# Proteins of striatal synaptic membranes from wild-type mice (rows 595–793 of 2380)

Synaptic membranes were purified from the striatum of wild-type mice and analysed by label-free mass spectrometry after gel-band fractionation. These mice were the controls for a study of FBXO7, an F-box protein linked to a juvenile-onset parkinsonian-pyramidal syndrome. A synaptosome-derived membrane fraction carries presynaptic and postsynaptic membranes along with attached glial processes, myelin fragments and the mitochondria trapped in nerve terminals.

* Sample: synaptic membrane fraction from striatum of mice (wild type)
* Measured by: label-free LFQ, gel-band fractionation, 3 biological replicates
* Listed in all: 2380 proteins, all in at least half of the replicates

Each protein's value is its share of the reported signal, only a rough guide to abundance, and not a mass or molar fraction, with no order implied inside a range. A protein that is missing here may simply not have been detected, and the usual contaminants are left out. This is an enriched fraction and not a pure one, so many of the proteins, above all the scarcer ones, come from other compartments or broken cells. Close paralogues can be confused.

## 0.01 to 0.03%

| symbol | protein name |
| --- | --- |
| Acad9 | Complex I assembly factor ACAD9, mitochondrial |
| Acot7 | Cytosolic acyl coenzyme A thioester hydrolase |
| Acot9/Acot10 | Acyl-coenzyme A thioesterase 9, mitochondrial |
| Acsl1 | Long-chain-fatty-acid--CoA ligase 1 |
| Acta1/Actc1/Acta2/… | Actin, alpha skeletal muscle |
| Adam23 | Disintegrin and metalloproteinase domain-containing protein 23 |
| Add1 | Alpha-adducin |
| Adgrl1 | Adhesion G protein-coupled receptor L1 |
| Ahcy | Adenosylhomocysteinase |
| Ajm1 | Apical junction component 1 homolog |
| Ak3 | GTP:AMP phosphotransferase AK3, mitochondrial |
| Ak4 | Adenylate kinase 4, mitochondrial |
| Aldh1a1 | Aldehyde dehydrogenase 1A1 |
| Aldh1b1 | Aldehyde dehydrogenase X, mitochondrial |
| Aldh2 | Aldehyde dehydrogenase, mitochondrial |
| Ank3 | Ankyrin-3 |
| Anxa5 | Annexin A5 |
| Ap1b1 | AP-1 complex subunit beta-1 |
| Ap3b2 | AP-3 complex subunit beta-2 |
| Apeh | Acylamino-acid-releasing enzyme |
| Apoe | Apolipoprotein E |
| Arl8b | ADP-ribosylation factor-like protein 8B |
| Asrgl1 | Isoaspartyl peptidase/L-asparaginase |
| Ass1 | Argininosuccinate synthase |
| Atad1 | Outer mitochondrial transmembrane helix translocase |
| Atl1 | Atlastin-1 |
| Atp6ap1 | V-type proton ATPase subunit S1 |
| Bcl2l13 | Bcl-2-like protein 13 |
| Bpnt1 | 3'(2'),5'-bisphosphate nucleotidase 1 |
| Cacna1e | Voltage-dependent R-type calcium channel subunit alpha-1E |
| Cacnb1 | Voltage-dependent L-type calcium channel subunit beta-1 |
| Cacnb4 | Voltage-dependent L-type calcium channel subunit beta-4 |
| Cadm1 | Cell adhesion molecule 1 |
| Calr | Calreticulin |
| Cbr1 | Carbonyl reductase [NADPH] 1 |
| Cct3 | T-complex protein 1 subunit gamma |
| Cct4 | T-complex protein 1 subunit delta |
| Cct6a | T-complex protein 1 subunit zeta |
| Cd200 | OX-2 membrane glycoprotein |
| Cnr1 | Cannabinoid receptor 1 |
| Cntnap1 | Contactin-associated protein 1 |
| Cntnap2 | Contactin-associated protein-like 2 |
| Cpe | Carboxypeptidase E |
| Cplx1 | Complexin-1 |
| Cpne6 | Copine-6 |
| Csnk2b | Casein kinase II subunit beta |
| Cspg5 | Chondroitin sulfate proteoglycan 5 |
| Cst3 | Cystatin-C |
| Ctsb | Cathepsin B |
| Cyb5r1 | NADH-cytochrome b5 reductase 1 |
| Cyct | Cytochrome c, testis-specific |
| Dad1 | Dolichyl-diphosphooligosaccharide--protein glycosyltransferase subunit DAD1 |
| Dclk1 | Serine/threonine-protein kinase DCLK1 |
| Dctn1 | Dynactin subunit 1 |
| Dctn3 | Dynactin subunit 3 |
| Ddah1 | N(G),N(G)-dimethylarginine dimethylaminohydrolase 1 |
| Dlg3 | Disks large homolog 3 |
| Dlgap1 | Disks large-associated protein 1 |
| Dlgap2 | Disks large-associated protein 2 |
| Dmxl2 | DmX-like protein 2 |
| Dnajc6 | Auxilin |
| Dnm2 | Dynamin-2 |
| Dpysl4 | Dihydropyrimidinase-related protein 4 |
| Eef2 | Elongation factor 2 |
| Efhd2 | EF-hand domain-containing protein D2 |
| Efr3b | Protein EFR3 homolog B |
| Ehd3 | EH domain-containing protein 3 |
| Eif4a2 | Eukaryotic initiation factor 4A-II |
| Elob | Elongin-B |
| Entpd2 | Ectonucleoside triphosphate diphosphohydrolase 2 |
| Epha4 | Ephrin type-A receptor 4 |
| Etfa | Electron transfer flavoprotein subunit alpha, mitochondrial |
| Gabbr1 | Gamma-aminobutyric acid type B receptor subunit 1 |
| Gfap | Glial fibrillary acidic protein |
| Gnaq | Guanine nucleotide-binding protein G(q) subunit alpha |
| Gpd1 | Glycerol-3-phosphate dehydrogenase [NAD(+)], cytoplasmic |
| Grm1 | Metabotropic glutamate receptor 1 |
| Grm2 | Metabotropic glutamate receptor 2 |
| Grm5 | Metabotropic glutamate receptor 5 |
| H2ac13/Hist1h2ap/H2ac4/… | Histone H2A type 1-I |
| Hpcal4 | Hippocalcin-like protein 4 |
| Hprt1 | Hypoxanthine-guanine phosphoribosyltransferase |
| Hsd17b4 | Peroxisomal multifunctional enzyme type 2 |
| Hsdl1 | Inactive hydroxysteroid dehydrogenase-like protein 1 |
| Hsp90b1 | Endoplasmin |
| Hsph1 | Heat shock protein 105 kDa |
| Idh2 | Isocitrate dehydrogenase [NADP], mitochondrial |
| Kcna1 | Potassium voltage-gated channel subfamily A member 1 |
| Kif5c | Kinesin heavy chain isoform 5C |
| Kras | GTPase KRas |
| Lamp5 | Lysosome-associated membrane glycoprotein 5 |
| Lancl2 | LanC-like protein 2 |
| Map1b | Microtubule-associated protein 1B |
| Mapre3 | Microtubule-associated protein RP/EB family member 3 |
| Mcu | Calcium uniporter protein, mitochondrial |
| Mpp2 | MAGUK p55 subfamily member 2 |
| Mtco1 | Cytochrome c oxidase subunit 1 |
| Mtnd5 | NADH-ubiquinone oxidoreductase chain 5 |
| Mtx1 | Metaxin-1 |
| Ncald | Neurocalcin-delta |
| Ndrg3 | Protein NDRG3 |
| Ndufb6 | NADH dehydrogenase [ubiquinone] 1 beta subcomplex subunit 6 |
| Nlgn2 | Neuroligin-2 |
| Npepps | Puromycin-sensitive aminopeptidase |
| Otub1 | Ubiquitin thioesterase OTUB1 |
| Oxr1 | Oxidation resistance protein 1 |
| Pafah1b1 | Platelet-activating factor acetylhydrolase IB subunit beta |
| Pam16 | Mitochondrial import inner membrane translocase subunit TIM16 |
| Pcmt1 | Protein-L-isoaspartate(D-aspartate) O-methyltransferase |
| Pgm1 | Phosphoglucomutase-1 |
| Phf24 | PHD finger protein 24 |
| Phgdh | D-3-phosphoglycerate dehydrogenase |
| Pitpna | Phosphatidylinositol transfer protein alpha isoform |
| Pkp4 | Plakophilin-4 |
| Plcb1 | 1-phosphatidylinositol 4,5-bisphosphate phosphodiesterase beta-1 |
| Ppib | Peptidyl-prolyl cis-trans isomerase B |
| Ppp2r2a | Serine/threonine-protein phosphatase 2A 55 kDa regulatory subunit B alpha isoform |
| Prkar2a | cAMP-dependent protein kinase type II-alpha regulatory subunit |
| Psma5 | Proteasome subunit alpha type-5 |
| Psma6 | Proteasome subunit alpha type-6 |
| Ptprs | Receptor-type tyrosine-protein phosphatase S |
| Rab12 | Ras-related protein Rab-12 |
| Rab4b | Ras-related protein Rab-4B |
| Rab6b | Ras-related protein Rab-6B |
| Rab8a | Ras-related protein Rab-8A |
| Reep5 | Receptor expression-enhancing protein 5 |
| Rhog | Rho-related GTP-binding protein RhoG |
| Rims1 | Regulating synaptic membrane exocytosis protein 1 |
| Rpn1 | Dolichyl-diphosphooligosaccharide--protein glycosyltransferase subunit 1 |
| Rps15a | Small ribosomal subunit protein uS8 |
| Rps18 | Small ribosomal subunit protein uS13 |
| Rras2 | Ras-related protein R-Ras2 |
| Scai | Protein SCAI |
| Scn1a | Sodium channel protein type 1 subunit alpha |
| Scn2b | Sodium channel regulatory subunit beta-2 |
| Scp2 | Sterol carrier protein 2 |
| Scrn1 | Secernin-1 |
| Septin9 | Septin-9 |
| Skt | Sickle tail protein |
| Slc12a2 | Solute carrier family 12 member 2 |
| Slc17a6 | Vesicular glutamate transporter 2 |
| Slc25a10 | Mitochondrial dicarboxylate carrier |
| Slc25a18 | Mitochondrial glutamate carrier 2 |
| Slc25a25 | Mitochondrial adenyl nucleotide antiporter SLC25A25 |
| Slc25a46 | Mitochondrial outer membrane protein SLC25A46 |
| Slc4a10 | Sodium-driven chloride bicarbonate exchanger |
| Smpd3 | Sphingomyelin phosphodiesterase 3 |
| Stmn2 | Stathmin-2 |
| Stxbp5l | Syntaxin-binding protein 5-like |
| Syt12 | Synaptotagmin-12 |
| Syt2 | Synaptotagmin-2 |
| Syt7 | Synaptotagmin-7 |
| Tcp1 | T-complex protein 1 subunit alpha |
| Timm29 | Mitochondrial import inner membrane translocase subunit Tim29 |
| Timm50 | Mitochondrial import inner membrane translocase subunit TIM50 |
| Tln2 | Talin-2 |
| Tmem11 | Transmembrane protein 11, mitochondrial |
| Tmem30a | Cell cycle control protein 50A |
| Traf3 | TNF receptor-associated factor 3 |
| Vps45 | Vacuolar protein sorting-associated protein 45 |

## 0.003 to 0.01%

| gene | protein name |
| --- | --- |
| Adgrl3 | Adhesion G protein-coupled receptor L3 |
| Ahcyl2 | Putative adenosylhomocysteinase 3 |
| Asah1 | Acid ceramidase |
| Bcs1l | Mitochondrial chaperone BCS1 |
| Brk1 | Protein BRICK1 |
| Cask | Peripheral plasma membrane protein CASK |
| Cat | Catalase |
| Cct7 | T-complex protein 1 subunit eta |
| Cdh2 | Cadherin-2 |
| Cnih2 | Protein cornichon homolog 2 |
| Cpne5 | Copine-5 |
| Fundc2 | FUN14 domain-containing protein 2 |
| Gnas | Guanine nucleotide-binding protein G(s) subunit alpha isoforms short |
| Grb2 | Growth factor receptor-bound protein 2 |
| Gstk1 | Glutathione S-transferase kappa 1 |
| Hexb | Beta-hexosaminidase subunit beta |
| Hist1h2bp/H2bc12/H2bc4/… | Histone H2B type 1-P |
| Hspa4l | Heat shock 70 kDa protein 4L |
| Icam5 | Intercellular adhesion molecule 5 |
| Lancl1 | Glutathione S-transferase LANCL1 |
| Lrpprc | Leucine-rich PPR motif-containing protein, mitochondrial |
| Me3 | NADP-dependent malic enzyme, mitochondrial |
| Myl6 | Myosin light polypeptide 6 |
| Olfm1 | Noelin |
| Omg | Oligodendrocyte-myelin glycoprotein |
| P4hb | Protein disulfide-isomerase |
| Prps1 | Ribose-phosphate pyrophosphokinase 1 |
| Psma3 | Proteasome subunit alpha type-3 |
| Psmb6 | Proteasome subunit beta type-6 |
| Rmdn3 | Regulator of microtubule dynamics protein 3 |
| Rps12 | Small ribosomal subunit protein eS12 |
| Rps21 | Small ribosomal subunit protein eS21 |
| Scamp5 | Secretory carrier-associated membrane protein 5 |
| Slc7a5 | Large neutral amino acids transporter small subunit 1 |
| Stoml2 | Stomatin-like protein 2, mitochondrial |
| Stx12 | Syntaxin-12 |
| Tmem126a | Transmembrane protein 126A |
| Tspan7 | Tetraspanin-7 |
| Ykt6 | Synaptobrevin homolog YKT6 |